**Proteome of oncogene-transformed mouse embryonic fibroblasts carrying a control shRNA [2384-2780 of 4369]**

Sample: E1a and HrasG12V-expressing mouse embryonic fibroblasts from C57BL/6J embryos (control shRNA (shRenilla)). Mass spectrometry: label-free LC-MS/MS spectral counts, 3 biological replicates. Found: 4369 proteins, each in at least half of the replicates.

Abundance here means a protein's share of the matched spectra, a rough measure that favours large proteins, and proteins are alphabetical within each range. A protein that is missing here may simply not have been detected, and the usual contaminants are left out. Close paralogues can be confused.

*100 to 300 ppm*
Aaas; Acp1; Adpgk; Akr1b10; Ankle2; Arf4; Arl6; Ash2l; Atg16l1; Atp6ap1; Bptf; Brk1; Ca13; Casp6; Cdebp; Cdk5.
Cenpe; Chchd4; Cisd1; Cks1b; Clpp; Cnot2; Cox6b1; Ctu2; Cwc22; Cyb5a; Dcun1d1; Decr1; Diaph2; Dnajb4; Dynlt1; Elp6.
Emc8; Enpp5; Erc1; Exosc3; Exosc8; Fbxo3; Fhod1; Fkbp9; Fnbp4; Gsk3b; Gtf2e1; Gtf2f2; Gtf3c3; Htra1; Ift22; Ints4.
Ints5; Irf3; Isoc1; Itch; Kpna3; Krr1; Lamp1; Lamtor1; Ldlr; Ly75; Map4k5; Map7d2; Mbnl1; Mccc1; Melk; Mrps9.
Mtarc2; Mtpn; Naa20; Nacc1; Ndufaf2; Ndufs7; Nedd1; Npc2; Nqo2; Osbpl11; Pacsin3; Pcbd1; Pfdn2; Pip4k2c; Pmpcb; Polr2e.
Polr2h; Ppp1r10; Ppp1r21; Prrc1; Psmf1; Rab1b; Rabepk; Rac1; Rap1b; Rbm22; Rcor1; Rhog; Ric8a; Rimoc1; Rnf214; Rpl22.
Rpp30; Rrp7a; Rufy1; Sap30bp; Sbf1; Scamp3; Scly; Scpep1; Sec63; Sf3b4; Slc12a2; Slc2a1; Sntb2; Snx3; Sorbs3; Stk4.
Stxbp3; Sub1; Sumo2; Surf6; Szrd1; Tcf25; Tmed4; Tmem263; Trim33; Tsfm; Tubb2b; Usp8; Vamp7; Washc4; Wasl; Wdr45b.
Wdr54; Wdr55; Yrdc; Zwint; Zyg11b; Zzef1.

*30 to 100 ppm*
Aarsd1; Abracl; Acbd6; Adprs; Aftph; Aldh3a2; Aldh5a1; Ano6; Arhgap6; Arhgef17; Arl1; Arl2; Arpc5l; Atg4b; Atg7; Aurka.
Babam2; Bola2; Bud31; C1qbp; C4b; Camsap1; Cbx1; Cc2d1a; Ccdc137; Ccdc43; Ccdc50; Cda; Cdc123; Cggbp1; Chaf1a; Chmp5.
Chtop; Ciao1; Clcc1; Clns1a; Cnot3; Cnpy4; Cog1; Commd10; Comt; Cryz; Dcaf13; Dcaf7; Dctn6; Ddx10; Ddx49; Degs1.
Denr; Dock11; Dpf2; Dpm1; Eci2; Edc3; Emc3; Enah; Enoph1; Eny2; Epn2; Ergic3; Erh; Ermp1; Exoc8; Exosc2.
Fam177a1; Fblim1; Fbxo6; Fto; Gabarapl2; Galm; Galnt2; Galnt7; Gatad2b; Gatd1; Gatd3; Gbe1; Gcat; Ggct; Glyr1; Gng5.
Gnl3l; Gns; Gspt2; Guk1; H2az1; Haus3; Helz; Hexb; Hexim1; Hibadh; Hmgb3; Hmgcl; Hook1; Hpf1; Hsbp1; Ift27.
Impdh1; Iqgap2; Itsn2; Ivns1abp; Jup; Knop1; Kti12; Kyat3; Lamp2; Lancl2; Lbr; Lcmt1; Leo1; Lrrc58; Lrrfip2; Lsg1.
Lsm14a; Lsm6; Lxn; Lypla2; Lztfl1; M6pr; Mak16; Mavs; Med12; Med16; Med27; Mia2; Mob4; Morc2a; Mrpl3; Mrpl45.
Mrpl46; Mt2; Mtco2; Mtx1; Myo10; Naa40; Naxd; Nbdy; Ncor1; Ncstn; Ndc1; Ndufab1; Ndufs3; Necap1; Necap2; Nelfa.
Nelfcd; Nipsnap1; Nop10; Nucb2; Nudt2; Numb; Ociad1; Ogfod1; P3h1; P4ha2; Paxbp1; Pbrm1; Pdxp; Pfdn6; Phf6; Pik3c3.
Pin4; Pld3; Plgrkt; Pmf1; Pmvk; Pnpo; Pole4; Polr1d; Ppil4; Ppm1b; Ppp1r2; Ppp3ca; Ppp6r1; Ppt1; Prkra; Prpf38b.
Ptbp2; Ptpn2; Ashwin (Q922M7); Uncharacterized protein C11orf98 homolog (Q9D937); Qki; Qtrt1; Rab5a; Rabgef1; Rbm42; Rbm7; Rbx1; Rcl1; Rcn3; Reps1; Rexo2; Rhot1.
Rida; Rnf25; Rpl29; Rpl35a; Rpl36; Rprd2; Rps29; Rps6ka6; Rrp1; Rwdd4; Samm50; Sar1a; Sarnp; Serpine2; Setd3; Sgpl1.
Shcbp1; Shoc2; Sirt2; Slc12a7; Slc25a17; Slc25a20; Smad2; Smarcb1; Smc5; Smndc1; Smyd2; Snap23; Snrpf; Spcs2; Spg21; Sra1.
Srp14; Stk39; Strip1; Stx5; Surf4; Taf9; Tcaf1; Tcaf2; Tia1; Timm8b; Timm9; Tjap1; Tlk2; Tma16; Tmed2; Tmem33.
Trappc11; Trir; Trmt1; Tspan6; Ttc39b; Tuba1c; Ube2h; Ube2i; Ube3c; Ubl7; Ufsp2; Uqcrb; Urb2; Vps13a; Vti1b; Wasf2.
Wdr74; Wdr91; Zc3h13; Zfp36l2; Znf622; Znf638; Znhit6.